# CL 70:5

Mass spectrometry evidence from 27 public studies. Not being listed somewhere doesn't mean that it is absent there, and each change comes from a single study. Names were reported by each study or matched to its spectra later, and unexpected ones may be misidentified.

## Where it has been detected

- sciatic nerve (Mus musculus) | 3 studies
- blood plasma (Homo sapiens) | 2 studies
- Huh-7 Lok cells (Homo sapiens) | 2 studies
- kidney (Mus musculus) | 2 studies
- retina (Mus musculus) | 2 studies
- skeletal muscle (Mus musculus) | 2 studies
- eggs (Aedes albopictus) | 1 study
- Huh7 cells (Homo sapiens) | 1 study
- GSC 8-11 cells (Homo sapiens) | 1 study
- skeletal muscle (Homo sapiens) | 1 study
- muscle (Homo sapiens) | 1 study
- BT-549 cells (Homo sapiens) | 1 study
- A375 cells (Homo sapiens) | 1 study
- RCC4 cells (Homo sapiens) | 1 study
- HT-1080 cells (Homo sapiens) | 1 study
- blood plasma (Mus musculus) | 1 study
- dorsal root ganglion (Mus musculus) | 1 study
- epididymal adipose tissue (Mus musculus) | 1 study
- cerebral cortex (Mus musculus) | 1 study
- liver (Mus musculus) | 1 study
- RAW264.7 cells (Mus musculus) | 1 study
- inguinal adipose tissue (Mus musculus) | 1 study
- perigonadal adipose tissue (Mus musculus) | 1 study
- cultured cells (Mycoplasma mycoides) | 1 study
- distal colon (Rattus norvegicus) | 1 study
- colon (Rattus norvegicus) | 1 study
- intestinal neoplasm (Rattus norvegicus) | 1 study

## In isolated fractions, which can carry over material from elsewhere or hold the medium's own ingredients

- frontal cortex, extracellular vesicles (Homo sapiens) | 1 study
- RAW264.7 cells, mitochondria (Mus musculus) | 1 study
- RAW264.7 cells, nucleus (Mus musculus) | 1 study
- RAW264.7 cells, plasma membrane (Mus musculus) | 1 study
- gastrocnemius muscle, mitochondria (Rattus norvegicus) | 1 study

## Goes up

- thioglycollate-elicited peritoneal macrophages of male mice | high cholesterol/high fat diet vs normal diet, both wild type | 3-fold (n=9)
- thioglycollate-elicited peritoneal macrophages of male mice | high cholesterol/high fat diet vs normal diet, both Ldlr knockout | 2.9-fold (n=9)
- left supraspinatus muscle of rats | 30 days after rotator cuff tear vs before tear | 2.1-fold (n=5)

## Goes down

- cerebral cortex of male C57BL/6J mice | aged (112 weeks) vs young (8 weeks) | 2.9-fold (n=5)